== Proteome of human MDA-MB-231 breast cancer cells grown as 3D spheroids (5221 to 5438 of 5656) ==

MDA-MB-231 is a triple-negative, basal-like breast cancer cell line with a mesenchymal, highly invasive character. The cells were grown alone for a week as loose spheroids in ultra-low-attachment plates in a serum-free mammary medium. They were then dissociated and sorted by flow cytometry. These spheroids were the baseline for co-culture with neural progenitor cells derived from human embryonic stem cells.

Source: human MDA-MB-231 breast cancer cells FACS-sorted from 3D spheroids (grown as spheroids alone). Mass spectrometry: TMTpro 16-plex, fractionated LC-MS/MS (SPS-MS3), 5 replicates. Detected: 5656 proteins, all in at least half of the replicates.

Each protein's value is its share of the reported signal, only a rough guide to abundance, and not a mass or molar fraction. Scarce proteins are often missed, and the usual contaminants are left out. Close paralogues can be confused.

{"rank": 5221, "gene": "WDR20", "name": "WD repeat-containing protein 20", "share (ppm)": 6.9, "found in": "3/5"}
{"rank": 5222, "gene": "ATP5PB", "name": "ATP synthase peripheral stalk subunit b, mitochondrial", "share (ppm)": 6.9, "found in": "3/5"}
{"rank": 5223, "gene": "PHETA1", "name": "Sesquipedalian-1", "share (ppm)": 6.9, "found in": "3/5"}
{"rank": 5224, "gene": "VPS28", "name": "Vacuolar protein sorting-associated protein 28 homolog", "share (ppm)": 6.9, "found in": "5/5"}
{"rank": 5225, "gene": "TDRD6", "name": "Tudor domain-containing protein 6", "share (ppm)": 6.9, "found in": "3/5"}
{"rank": 5226, "gene": "DOHH", "name": "Deoxyhypusine hydroxylase", "share (ppm)": 6.8, "found in": "5/5"}
{"rank": 5227, "gene": "TXNRD3", "name": "Thioredoxin reductase 3", "share (ppm)": 6.8, "found in": "3/5"}
{"rank": 5228, "gene": "LGALSL", "name": "Galectin-related protein", "share (ppm)": 6.8, "found in": "3/5"}
{"rank": 5229, "gene": "RANGRF", "name": "Ran guanine nucleotide release factor", "share (ppm)": 6.8, "found in": "3/5"}
{"rank": 5230, "gene": "DGKZ", "name": "Diacylglycerol kinase zeta", "share (ppm)": 6.8, "found in": "3/5"}
{"rank": 5231, "gene": "CISD1", "name": "CDGSH iron-sulfur domain-containing protein 1", "share (ppm)": 6.8, "found in": "3/5"}
{"rank": 5232, "gene": "DLC1", "name": "Rho GTPase-activating protein 7", "share (ppm)": 6.8, "found in": "3/5"}
{"rank": 5233, "gene": "ZNF79", "name": "Zinc finger protein 79", "share (ppm)": 6.8, "found in": "3/5"}
{"rank": 5234, "gene": "NDST1", "name": "Bifunctional heparan sulfate N-deacetylase/N-sulfotransferase 1", "share (ppm)": 6.8, "found in": "3/5"}
{"rank": 5235, "gene": "CPEB4", "name": "Cytoplasmic polyadenylation element-binding protein 4", "share (ppm)": 6.8, "found in": "3/5"}
{"rank": 5236, "gene": "ARMCX2", "name": "Armadillo repeat-containing X-linked protein 2", "share (ppm)": 6.8, "found in": "3/5"}
{"rank": 5237, "gene": "K7EJH8", "name": "", "share (ppm)": 6.8, "found in": "3/5"}
{"rank": 5238, "gene": "ST3GAL4", "name": "CMP-N-acetylneuraminate-beta-galactosamide-alpha-2,3-sialyltransferase 4", "share (ppm)": 6.8, "found in": "3/5"}
{"rank": 5239, "gene": "ALKBH3", "name": "Alpha-ketoglutarate-dependent dioxygenase alkB homolog 3", "share (ppm)": 6.7, "found in": "3/5"}
{"rank": 5240, "gene": "ZNHIT2", "name": "Zinc finger HIT domain-containing protein 2", "share (ppm)": 6.7, "found in": "5/5"}
{"rank": 5241, "gene": "PIGS", "name": "GPI-anchor transamidase component PIGS", "share (ppm)": 6.7, "found in": "3/5"}
{"rank": 5242, "gene": "PRMT9", "name": "Protein arginine N-methyltransferase 9", "share (ppm)": 6.7, "found in": "3/5"}
{"rank": 5243, "gene": "SOS1", "name": "Son of sevenless homolog 1", "share (ppm)": 6.7, "found in": "3/5"}
{"rank": 5244, "gene": "WWOX", "name": "WW domain-containing oxidoreductase", "share (ppm)": 6.7, "found in": "3/5"}
{"rank": 5245, "gene": "RNF149", "name": "E3 ubiquitin-protein ligase RNF149", "share (ppm)": 6.7, "found in": "5/5"}
{"rank": 5246, "gene": "CENPE", "name": "Centromere-associated protein E", "share (ppm)": 6.6, "found in": "5/5"}
{"rank": 5247, "gene": "RPAP2", "name": "Putative RNA polymerase II subunit B1 CTD phosphatase RPAP2", "share (ppm)": 6.6, "found in": "3/5"}
{"rank": 5248, "gene": "CENPT", "name": "Centromere protein T", "share (ppm)": 6.6, "found in": "3/5"}
{"rank": 5249, "gene": "BLOC1S5", "name": "Biogenesis of lysosome-related organelles complex 1 subunit 5", "share (ppm)": 6.6, "found in": "3/5"}
{"rank": 5250, "gene": "SKA3", "name": "Spindle and kinetochore-associated protein 3", "share (ppm)": 6.6, "found in": "3/5"}
{"rank": 5251, "gene": "TENT4B", "name": "Terminal nucleotidyltransferase 4B", "share (ppm)": 6.6, "found in": "3/5"}
{"rank": 5252, "gene": "LENG1", "name": "Leukocyte receptor cluster member 1", "share (ppm)": 6.6, "found in": "3/5"}
{"rank": 5253, "gene": "TASP1", "name": "Threonine aspartase 1", "share (ppm)": 6.6, "found in": "5/5"}
{"rank": 5254, "gene": "DEPDC5", "name": "GATOR1 complex protein DEPDC5", "share (ppm)": 6.5, "found in": "3/5"}
{"rank": 5255, "gene": "NSUN6", "name": "tRNA (cytosine(72)-C(5))-methyltransferase NSUN6", "share (ppm)": 6.5, "found in": "5/5"}
{"rank": 5256, "gene": "PHF8", "name": "Histone lysine demethylase PHF8", "share (ppm)": 6.5, "found in": "3/5"}
{"rank": 5257, "gene": "NDEL1", "name": "Nuclear distribution protein nudE-like 1", "share (ppm)": 6.5, "found in": "3/5"}
{"rank": 5258, "gene": "NDUFA13", "name": "NADH dehydrogenase [ubiquinone] 1 alpha subcomplex subunit 13", "share (ppm)": 6.5, "found in": "3/5"}
{"rank": 5259, "gene": "ANXA13", "name": "Annexin A13", "share (ppm)": 6.5, "found in": "3/5"}
{"rank": 5260, "gene": "PAG1", "name": "Phosphoprotein associated with glycosphingolipid-enriched microdomains 1", "share (ppm)": 6.5, "found in": "3/5"}
{"rank": 5261, "gene": "HMCES", "name": "Abasic site processing protein HMCES", "share (ppm)": 6.5, "found in": "5/5"}
{"rank": 5262, "gene": "REXO1", "name": "RNA exonuclease 1 homolog", "share (ppm)": 6.4, "found in": "3/5"}
{"rank": 5263, "gene": "TMSB10", "name": "Thymosin beta-10", "share (ppm)": 6.4, "found in": "3/5"}
{"rank": 5264, "gene": "CGNL1", "name": "Cingulin-like protein 1", "share (ppm)": 6.4, "found in": "3/5"}
{"rank": 5265, "gene": "DNAJC11", "name": "DnaJ homolog subfamily C member 11", "share (ppm)": 6.4, "found in": "3/5"}
{"rank": 5266, "gene": "HM13", "name": "Signal peptide peptidase", "share (ppm)": 6.4, "found in": "3/5"}
{"rank": 5267, "gene": "WASF1", "name": "Actin-binding protein WASF1", "share (ppm)": 6.4, "found in": "3/5"}
{"rank": 5268, "gene": "MACIR", "name": "Macrophage immunometabolism regulator", "share (ppm)": 6.4, "found in": "3/5"}
{"rank": 5269, "gene": "SNUPN", "name": "Snurportin-1", "share (ppm)": 6.4, "found in": "3/5"}
{"rank": 5270, "gene": "SRPRB", "name": "Signal recognition particle receptor subunit beta", "share (ppm)": 6.4, "found in": "3/5"}
{"rank": 5271, "gene": "BAG4", "name": "BAG family molecular chaperone regulator 4", "share (ppm)": 6.4, "found in": "3/5"}
{"rank": 5272, "gene": "PHF20L1", "name": "PHD finger protein 20-like protein 1", "share (ppm)": 6.4, "found in": "5/5"}
{"rank": 5273, "gene": "SMIM20", "name": "Small integral membrane protein 20", "share (ppm)": 6.4, "found in": "3/5"}
{"rank": 5274, "gene": "PPP3R1", "name": "Calcineurin subunit B type 1", "share (ppm)": 6.4, "found in": "3/5"}
{"rank": 5275, "gene": "CNST", "name": "Consortin", "share (ppm)": 6.4, "found in": "3/5"}
{"rank": 5276, "gene": "MTMR3", "name": "Phosphatidylinositol-3,5-bisphosphate 3-phosphatase MTMR3", "share (ppm)": 6.4, "found in": "3/5"}
{"rank": 5277, "gene": "MYO10", "name": "Unconventional myosin-X", "share (ppm)": 6.4, "found in": "3/5"}
{"rank": 5278, "gene": "COQ5", "name": "2-methoxy-6-polyprenyl-1,4-benzoquinol methylase, mitochondrial", "share (ppm)": 6.4, "found in": "3/5"}
{"rank": 5279, "gene": "DENND4A", "name": "C-myc promoter-binding protein", "share (ppm)": 6.3, "found in": "3/5"}
{"rank": 5280, "gene": "OXNAD1", "name": "Oxidoreductase NAD-binding domain-containing protein 1", "share (ppm)": 6.3, "found in": "5/5"}
{"rank": 5281, "gene": "MIGA2", "name": "Mitoguardin 2", "share (ppm)": 6.3, "found in": "3/5"}
{"rank": 5282, "gene": "FBXW8", "name": "F-box/WD repeat-containing protein 8", "share (ppm)": 6.3, "found in": "3/5"}
{"rank": 5283, "gene": "PIBF1", "name": "Progesterone-induced-blocking factor 1", "share (ppm)": 6.3, "found in": "5/5"}
{"rank": 5284, "gene": "PAGR1", "name": "PAXIP1-associated glutamate-rich protein 1", "share (ppm)": 6.3, "found in": "5/5"}
{"rank": 5285, "gene": "ULK3", "name": "Serine/threonine-protein kinase ULK3", "share (ppm)": 6.3, "found in": "3/5"}
{"rank": 5286, "gene": "MBLAC2", "name": "Acyl-coenzyme A thioesterase MBLAC2", "share (ppm)": 6.3, "found in": "3/5"}
{"rank": 5287, "gene": "COX6B1", "name": "Cytochrome c oxidase subunit 6B1", "share (ppm)": 6.3, "found in": "3/5"}
{"rank": 5288, "gene": "ASB8", "name": "Ankyrin repeat and SOCS box protein 8", "share (ppm)": 6.2, "found in": "3/5"}
{"rank": 5289, "gene": "FAM13A", "name": "Protein FAM13A", "share (ppm)": 6.2, "found in": "3/5"}
{"rank": 5290, "gene": "CCDC47", "name": "PAT complex subunit CCDC47", "share (ppm)": 6.2, "found in": "5/5"}
{"rank": 5291, "gene": "PRSS8", "name": "Prostasin", "share (ppm)": 6.2, "found in": "3/5"}
{"rank": 5292, "gene": "BNIP2", "name": "BCL2/adenovirus E1B 19 kDa protein-interacting protein 2", "share (ppm)": 6.2, "found in": "3/5"}
{"rank": 5293, "gene": "NR1H2", "name": "Oxysterols receptor LXR-beta", "share (ppm)": 6.2, "found in": "3/5"}
{"rank": 5294, "gene": "CASZ1", "name": "Zinc finger protein castor homolog 1", "share (ppm)": 6.2, "found in": "3/5"}
{"rank": 5295, "gene": "HCFC2", "name": "Host cell factor 2", "share (ppm)": 6.2, "found in": "3/5"}
{"rank": 5296, "gene": "BARD1", "name": "BRCA1-associated RING domain protein 1", "share (ppm)": 6.2, "found in": "3/5"}
{"rank": 5297, "gene": "KBTBD6", "name": "Kelch repeat and BTB domain-containing protein 6", "share (ppm)": 6.2, "found in": "3/5"}
{"rank": 5298, "gene": "RFXAP", "name": "Regulatory factor X-associated protein", "share (ppm)": 6.2, "found in": "3/5"}
{"rank": 5299, "gene": "BRCA1", "name": "Breast cancer type 1 susceptibility protein", "share (ppm)": 6.2, "found in": "3/5"}
{"rank": 5300, "gene": "ABTB2", "name": "Ankyrin repeat and BTB/POZ domain-containing protein 2", "share (ppm)": 6.2, "found in": "3/5"}
{"rank": 5301, "gene": "LENG9", "name": "Leukocyte receptor cluster member 9", "share (ppm)": 6.2, "found in": "3/5"}
{"rank": 5302, "gene": "SASS6", "name": "Spindle assembly abnormal protein 6 homolog", "share (ppm)": 6.2, "found in": "3/5"}
{"rank": 5303, "gene": "ORC1", "name": "Origin recognition complex subunit 1", "share (ppm)": 6.1, "found in": "3/5"}
{"rank": 5304, "gene": "WDR91", "name": "WD repeat-containing protein 91", "share (ppm)": 6.1, "found in": "5/5"}
{"rank": 5305, "gene": "FPGS", "name": "Folylpolyglutamate synthase, mitochondrial", "share (ppm)": 6.1, "found in": "3/5"}
{"rank": 5306, "gene": "OAS1", "name": "2'-5'-oligoadenylate synthase 1", "share (ppm)": 6.1, "found in": "3/5"}
{"rank": 5307, "gene": "RNASEH1", "name": "Ribonuclease H1", "share (ppm)": 6.1, "found in": "3/5"}
{"rank": 5308, "gene": "RABGAP1L", "name": "Rab GTPase-activating protein 1-like", "share (ppm)": 6.1, "found in": "5/5"}
{"rank": 5309, "gene": "ADGRG6", "name": "Adhesion G-protein coupled receptor G6", "share (ppm)": 6.1, "found in": "3/5"}
{"rank": 5310, "gene": "NDUFB5", "name": "NADH dehydrogenase [ubiquinone] 1 beta subcomplex subunit 5, mitochondrial", "share (ppm)": 6, "found in": "3/5"}
{"rank": 5311, "gene": "ERMP1", "name": "Endoplasmic reticulum metallopeptidase 1", "share (ppm)": 6, "found in": "3/5"}
{"rank": 5312, "gene": "HEMK2", "name": "Methyltransferase HEMK2", "share (ppm)": 6, "found in": "5/5"}
{"rank": 5313, "gene": "PPM1D", "name": "Protein phosphatase 1D", "share (ppm)": 6, "found in": "3/5"}
{"rank": 5314, "gene": "AGTPBP1", "name": "Cytosolic carboxypeptidase 1", "share (ppm)": 6, "found in": "3/5"}
{"rank": 5315, "gene": "CCDC88B", "name": "Coiled-coil domain-containing protein 88B", "share (ppm)": 6, "found in": "3/5"}
{"rank": 5316, "gene": "ZBTB1", "name": "Zinc finger and BTB domain-containing protein 1", "share (ppm)": 6, "found in": "3/5"}
{"rank": 5317, "gene": "BRD9", "name": "Bromodomain-containing protein 9", "share (ppm)": 6, "found in": "5/5"}
{"rank": 5318, "gene": "MTHFSD", "name": "Methenyltetrahydrofolate synthase domain-containing protein", "share (ppm)": 6, "found in": "5/5"}
{"rank": 5319, "gene": "SH3PXD2A", "name": "SH3 and PX domain-containing protein 2A", "share (ppm)": 6, "found in": "3/5"}
{"rank": 5320, "gene": "ESR1", "name": "Estrogen receptor", "share (ppm)": 6, "found in": "3/5"}
{"rank": 5321, "gene": "NKAPD1", "name": "Uncharacterized protein NKAPD1", "share (ppm)": 6, "found in": "3/5"}
{"rank": 5322, "gene": "ENPP4", "name": "Bis(5'-adenosyl)-triphosphatase ENPP4", "share (ppm)": 6, "found in": "5/5"}
{"rank": 5323, "gene": "MFF", "name": "Mitochondrial fission factor", "share (ppm)": 5.9, "found in": "3/5"}
{"rank": 5324, "gene": "ANAPC16", "name": "Anaphase-promoting complex subunit 16", "share (ppm)": 5.9, "found in": "3/5"}
{"rank": 5325, "gene": "EMC9", "name": "ER membrane protein complex subunit 9", "share (ppm)": 5.9, "found in": "3/5"}
{"rank": 5326, "gene": "TRAPPC2", "name": "Trafficking protein particle complex subunit 2", "share (ppm)": 5.9, "found in": "3/5"}
{"rank": 5327, "gene": "WDFY2", "name": "WD repeat and FYVE domain-containing protein 2", "share (ppm)": 5.9, "found in": "3/5"}
{"rank": 5328, "gene": "BRCA2", "name": "Breast cancer type 2 susceptibility protein", "share (ppm)": 5.9, "found in": "3/5"}
{"rank": 5329, "gene": "CENPL", "name": "Centromere protein L", "share (ppm)": 5.9, "found in": "5/5"}
{"rank": 5330, "gene": "STK11", "name": "Serine/threonine-protein kinase STK11", "share (ppm)": 5.9, "found in": "3/5"}
{"rank": 5331, "gene": "PRDM15", "name": "PR domain zinc finger protein 15", "share (ppm)": 5.9, "found in": "3/5"}
{"rank": 5332, "gene": "PMF1", "name": "Polyamine-modulated factor 1", "share (ppm)": 5.9, "found in": "3/5"}
{"rank": 5333, "gene": "R3HDM2", "name": "R3H domain-containing protein 2", "share (ppm)": 5.9, "found in": "5/5"}
{"rank": 5334, "gene": "PYGM", "name": "Glycogen phosphorylase, muscle form", "share (ppm)": 5.9, "found in": "5/5"}
{"rank": 5335, "gene": "WDR37", "name": "WD repeat-containing protein 37", "share (ppm)": 5.9, "found in": "5/5"}
{"rank": 5336, "gene": "NCOA4", "name": "Nuclear receptor coactivator 4", "share (ppm)": 5.9, "found in": "3/5"}
{"rank": 5337, "gene": "LCN2", "name": "Neutrophil gelatinase-associated lipocalin", "share (ppm)": 5.8, "found in": "3/5"}
{"rank": 5338, "gene": "INO80", "name": "Chromatin-remodeling ATPase INO80", "share (ppm)": 5.8, "found in": "5/5"}
{"rank": 5339, "gene": "ACBD5", "name": "Acyl-CoA-binding domain-containing protein 5", "share (ppm)": 5.8, "found in": "5/5"}
{"rank": 5340, "gene": "TMOD1", "name": "Tropomodulin-1", "share (ppm)": 5.8, "found in": "3/5"}
{"rank": 5341, "gene": "LZTR1", "name": "Leucine-zipper-like transcriptional regulator 1", "share (ppm)": 5.8, "found in": "3/5"}
{"rank": 5342, "gene": "SCAMP4", "name": "Secretory carrier-associated membrane protein 4", "share (ppm)": 5.8, "found in": "5/5"}
{"rank": 5343, "gene": "UTP11", "name": "Probable U3 small nucleolar RNA-associated protein 11", "share (ppm)": 5.8, "found in": "3/5"}
{"rank": 5344, "gene": "FKBP7", "name": "Peptidyl-prolyl cis-trans isomerase FKBP7", "share (ppm)": 5.8, "found in": "5/5"}
{"rank": 5345, "gene": "FMNL2", "name": "Formin-like protein 2", "share (ppm)": 5.8, "found in": "3/5"}
{"rank": 5346, "gene": "WDCP", "name": "WD repeat and coiled-coil-containing protein", "share (ppm)": 5.8, "found in": "3/5"}
{"rank": 5347, "gene": "RDH14", "name": "Retinol dehydrogenase 14", "share (ppm)": 5.8, "found in": "5/5"}
{"rank": 5348, "gene": "TIGD3", "name": "Tigger transposable element-derived protein 3", "share (ppm)": 5.8, "found in": "3/5"}
{"rank": 5349, "gene": "RASSF4", "name": "Ras association domain-containing protein 4", "share (ppm)": 5.7, "found in": "3/5"}
{"rank": 5350, "gene": "AP5B1", "name": "AP-5 complex subunit beta-1", "share (ppm)": 5.7, "found in": "5/5"}
{"rank": 5351, "gene": "POM121", "name": "Nuclear envelope pore membrane protein POM 121", "share (ppm)": 5.7, "found in": "3/5"}
{"rank": 5352, "gene": "CRELD2", "name": "Protein disulfide isomerase CRELD2", "share (ppm)": 5.7, "found in": "3/5"}
{"rank": 5353, "gene": "NDUFB8", "name": "NADH dehydrogenase [ubiquinone] 1 beta subcomplex subunit 8, mitochondrial", "share (ppm)": 5.7, "found in": "3/5"}
{"rank": 5354, "gene": "L3MBTL2", "name": "Lethal(3)malignant brain tumor-like protein 2", "share (ppm)": 5.7, "found in": "3/5"}
{"rank": 5355, "gene": "TENT2", "name": "Poly(A) RNA polymerase GLD2", "share (ppm)": 5.7, "found in": "3/5"}
{"rank": 5356, "gene": "PRELID3B", "name": "PRELI domain containing protein 3B", "share (ppm)": 5.7, "found in": "3/5"}
{"rank": 5357, "gene": "SESTD1", "name": "SEC14 domain and spectrin repeat-containing protein 1", "share (ppm)": 5.7, "found in": "3/5"}
{"rank": 5358, "gene": "RPS19BP1", "name": "Active regulator of SIRT1", "share (ppm)": 5.7, "found in": "3/5"}
{"rank": 5359, "gene": "TMEM64", "name": "Transmembrane protein 64", "share (ppm)": 5.7, "found in": "3/5"}
{"rank": 5360, "gene": "ANTXR1", "name": "Anthrax toxin receptor 1", "share (ppm)": 5.7, "found in": "3/5"}
{"rank": 5361, "gene": "APC", "name": "Adenomatous polyposis coli protein", "share (ppm)": 5.7, "found in": "3/5"}
{"rank": 5362, "gene": "NUBPL", "name": "Iron-sulfur cluster transfer protein NUBPL", "share (ppm)": 5.7, "found in": "3/5"}
{"rank": 5363, "gene": "IFT25", "name": "Intraflagellar transport protein 25 homolog", "share (ppm)": 5.7, "found in": "5/5"}
{"rank": 5364, "gene": "CATSPERE", "name": "Catsper channel auxiliary subunit epsilon", "share (ppm)": 5.6, "found in": "3/5"}
{"rank": 5365, "gene": "FLYWCH2", "name": "FLYWCH family member 2", "share (ppm)": 5.6, "found in": "5/5"}
{"rank": 5366, "gene": "PPP1R3G", "name": "Protein phosphatase 1 regulatory subunit 3G", "share (ppm)": 5.6, "found in": "3/5"}
{"rank": 5367, "gene": "CAPN5", "name": "Calpain-5", "share (ppm)": 5.6, "found in": "3/5"}
{"rank": 5368, "gene": "RIT1", "name": "GTP-binding protein Rit1", "share (ppm)": 5.6, "found in": "3/5"}
{"rank": 5369, "gene": "C15orf39", "name": "Uncharacterized protein C15orf39", "share (ppm)": 5.6, "found in": "3/5"}
{"rank": 5370, "gene": "MAST4", "name": "Microtubule-associated serine/threonine-protein kinase 4", "share (ppm)": 5.6, "found in": "3/5"}
{"rank": 5371, "gene": "INTS12", "name": "Integrator complex subunit 12", "share (ppm)": 5.6, "found in": "5/5"}
{"rank": 5372, "gene": "TNS2", "name": "Tensin-2", "share (ppm)": 5.6, "found in": "3/5"}
{"rank": 5373, "gene": "SAC3D1", "name": "SAC3 domain-containing protein 1", "share (ppm)": 5.6, "found in": "3/5"}
{"rank": 5374, "gene": "COMMD10", "name": "COMM domain-containing protein 10", "share (ppm)": 5.6, "found in": "5/5"}
{"rank": 5375, "gene": "AMMECR1L", "name": "AMMECR1-like protein", "share (ppm)": 5.5, "found in": "3/5"}
{"rank": 5376, "gene": "MMGT1", "name": "ER membrane protein complex subunit 5", "share (ppm)": 5.5, "found in": "3/5"}
{"rank": 5377, "gene": "CRACR2A", "name": "EF-hand calcium-binding domain-containing protein 4B", "share (ppm)": 5.5, "found in": "3/5"}
{"rank": 5378, "gene": "GANC", "name": "Neutral alpha-glucosidase C", "share (ppm)": 5.5, "found in": "3/5"}
{"rank": 5379, "gene": "PKNOX1", "name": "Homeobox protein PKNOX1", "share (ppm)": 5.5, "found in": "3/5"}
{"rank": 5380, "gene": "SIX5", "name": "Homeobox protein SIX5", "share (ppm)": 5.5, "found in": "5/5"}
{"rank": 5381, "gene": "INTS5", "name": "Integrator complex subunit 5", "share (ppm)": 5.5, "found in": "5/5"}
{"rank": 5382, "gene": "GPRC5B", "name": "G-protein coupled receptor family C group 5 member B", "share (ppm)": 5.5, "found in": "3/5"}
{"rank": 5383, "gene": "TUSC2", "name": "Tumor suppressor candidate 2", "share (ppm)": 5.5, "found in": "3/5"}
{"rank": 5384, "gene": "TBC1D1", "name": "TBC1 domain family member 1", "share (ppm)": 5.5, "found in": "3/5"}
{"rank": 5385, "gene": "E2F3", "name": "Transcription factor E2F3", "share (ppm)": 5.5, "found in": "3/5"}
{"rank": 5386, "gene": "TNRC18", "name": "Trinucleotide repeat-containing gene 18 protein", "share (ppm)": 5.5, "found in": "3/5"}
{"rank": 5387, "gene": "CLCN3", "name": "H(+)/Cl(-) exchange transporter 3", "share (ppm)": 5.4, "found in": "3/5"}
{"rank": 5388, "gene": "FYTTD1", "name": "UAP56-interacting factor", "share (ppm)": 5.4, "found in": "5/5"}
{"rank": 5389, "gene": "SMPD4", "name": "Sphingomyelin phosphodiesterase 4", "share (ppm)": 5.4, "found in": "3/5"}
{"rank": 5390, "gene": "GUF1", "name": "Translation factor GUF1, mitochondrial", "share (ppm)": 5.4, "found in": "3/5"}
{"rank": 5391, "gene": "GOSR2", "name": "Golgi SNAP receptor complex member 2", "share (ppm)": 5.4, "found in": "5/5"}
{"rank": 5392, "gene": "B3GALNT1", "name": "UDP-GalNAc:beta-1,3-N-acetylgalactosaminyltransferase 1", "share (ppm)": 5.4, "found in": "3/5"}
{"rank": 5393, "gene": "ZNF627", "name": "Zinc finger protein 627", "share (ppm)": 5.3, "found in": "3/5"}
{"rank": 5394, "gene": "STX10", "name": "Syntaxin-10", "share (ppm)": 5.3, "found in": "5/5"}
{"rank": 5395, "gene": "APEX2", "name": "DNA-(apurinic or apyrimidinic site) endonuclease 2", "share (ppm)": 5.3, "found in": "3/5"}
{"rank": 5396, "gene": "GPRIN1", "name": "G protein-regulated inducer of neurite outgrowth 1", "share (ppm)": 5.3, "found in": "3/5"}
{"rank": 5397, "gene": "PRSS23", "name": "Serine protease 23", "share (ppm)": 5.3, "found in": "3/5"}
{"rank": 5398, "gene": "ARRDC1", "name": "Arrestin domain-containing protein 1", "share (ppm)": 5.3, "found in": "3/5"}
{"rank": 5399, "gene": "NSMCE1", "name": "Non-structural maintenance of chromosomes element 1 homolog", "share (ppm)": 5.3, "found in": "3/5"}
{"rank": 5400, "gene": "TIMM22", "name": "Mitochondrial import inner membrane translocase subunit Tim22", "share (ppm)": 5.3, "found in": "3/5"}
{"rank": 5401, "gene": "SLC12A4", "name": "Solute carrier family 12 member 4", "share (ppm)": 5.3, "found in": "3/5"}
{"rank": 5402, "gene": "GBA2", "name": "Non-lysosomal glucosylceramidase", "share (ppm)": 5.3, "found in": "3/5"}
{"rank": 5403, "gene": "ATP8B1", "name": "Phospholipid-transporting ATPase IC", "share (ppm)": 5.3, "found in": "3/5"}
{"rank": 5404, "gene": "KLHL26", "name": "Kelch-like protein 26", "share (ppm)": 5.3, "found in": "3/5"}
{"rank": 5405, "gene": "IFFO2", "name": "Intermediate filament family orphan 2", "share (ppm)": 5.3, "found in": "3/5"}
{"rank": 5406, "gene": "URB1", "name": "Nucleolar pre-ribosomal-associated protein 1", "share (ppm)": 5.3, "found in": "3/5"}
{"rank": 5407, "gene": "KNOP1", "name": "Lysine-rich nucleolar protein 1", "share (ppm)": 5.2, "found in": "3/5"}
{"rank": 5408, "gene": "PXDC1", "name": "PX domain-containing protein 1", "share (ppm)": 5.2, "found in": "3/5"}
{"rank": 5409, "gene": "BCL7B", "name": "B-cell CLL/lymphoma 7 protein family member B", "share (ppm)": 5.2, "found in": "3/5"}
{"rank": 5410, "gene": "BLZF1", "name": "Golgin-45", "share (ppm)": 5.2, "found in": "3/5"}
{"rank": 5411, "gene": "PNMA1", "name": "Paraneoplastic antigen Ma1", "share (ppm)": 5.2, "found in": "3/5"}
{"rank": 5412, "gene": "NPAT", "name": "Protein NPAT", "share (ppm)": 5.2, "found in": "3/5"}
{"rank": 5413, "gene": "CCNC", "name": "Cyclin-C", "share (ppm)": 5.2, "found in": "3/5"}
{"rank": 5414, "gene": "IFITM3", "name": "Interferon-induced transmembrane protein 3", "share (ppm)": 5.2, "found in": "3/5"}
{"rank": 5415, "gene": "PDE2A", "name": "cGMP-dependent 3',5'-cyclic phosphodiesterase", "share (ppm)": 5.2, "found in": "3/5"}
{"rank": 5416, "gene": "ORC6", "name": "Origin recognition complex subunit 6", "share (ppm)": 5.2, "found in": "3/5"}
{"rank": 5417, "gene": "PPP1R37", "name": "Protein phosphatase 1 regulatory subunit 37", "share (ppm)": 5.2, "found in": "3/5"}
{"rank": 5418, "gene": "DTWD1", "name": "tRNA-uridine aminocarboxypropyltransferase 1", "share (ppm)": 5.2, "found in": "5/5"}
{"rank": 5419, "gene": "PSD3", "name": "PH and SEC7 domain-containing protein 3", "share (ppm)": 5.2, "found in": "3/5"}
{"rank": 5420, "gene": "NDUFAF6", "name": "NADH dehydrogenase (ubiquinone) complex I, assembly factor 6", "share (ppm)": 5.2, "found in": "3/5"}
{"rank": 5421, "gene": "FBXO46", "name": "F-box only protein 46", "share (ppm)": 5.1, "found in": "3/5"}
{"rank": 5422, "gene": "ANKS3", "name": "Ankyrin repeat and SAM domain-containing protein 3", "share (ppm)": 5.1, "found in": "3/5"}
{"rank": 5423, "gene": "LIG4", "name": "DNA ligase 4", "share (ppm)": 5.1, "found in": "3/5"}
{"rank": 5424, "gene": "KLHL42", "name": "Kelch-like protein 42", "share (ppm)": 5.1, "found in": "3/5"}
{"rank": 5425, "gene": "RND3", "name": "Rho-related GTP-binding protein RhoE", "share (ppm)": 5.1, "found in": "3/5"}
{"rank": 5426, "gene": "NOTCH1", "name": "Neurogenic locus notch homolog protein 1", "share (ppm)": 5.1, "found in": "5/5"}
{"rank": 5427, "gene": "MSL1", "name": "Male-specific lethal 1 homolog", "share (ppm)": 5.1, "found in": "3/5"}
{"rank": 5428, "gene": "CSNK1G3", "name": "Casein kinase I isoform gamma-3", "share (ppm)": 5.1, "found in": "3/5"}
{"rank": 5429, "gene": "AURKAIP1", "name": "Small ribosomal subunit protein mS38", "share (ppm)": 5.1, "found in": "3/5"}
{"rank": 5430, "gene": "NUDT22", "name": "Uridine diphosphate glucose pyrophosphatase NUDT22", "share (ppm)": 5.1, "found in": "3/5"}
{"rank": 5431, "gene": "DIP2C", "name": "Disco-interacting protein 2 homolog C", "share (ppm)": 5.1, "found in": "5/5"}
{"rank": 5432, "gene": "KDM6A", "name": "Lysine-specific demethylase 6A", "share (ppm)": 5.1, "found in": "5/5"}
{"rank": 5433, "gene": "ARFRP1", "name": "ADP-ribosylation factor-related protein 1", "share (ppm)": 5.1, "found in": "3/5"}
{"rank": 5434, "gene": "MYSM1", "name": "Deubiquitinase MYSM1", "share (ppm)": 5.1, "found in": "3/5"}
{"rank": 5435, "gene": "ADAT3", "name": "Probable inactive tRNA-specific adenosine deaminase-like protein 3", "share (ppm)": 5.1, "found in": "3/5"}
{"rank": 5436, "gene": "CEPT1", "name": "Choline/ethanolaminephosphotransferase 1", "share (ppm)": 5.1, "found in": "3/5"}
{"rank": 5437, "gene": "NUDT6", "name": "Nucleoside diphosphate-linked moiety X motif 6", "share (ppm)": 5, "found in": "3/5"}
{"rank": 5438, "gene": "COPZ2", "name": "Coatomer subunit zeta-2", "share (ppm)": 5, "found in": "3/5"}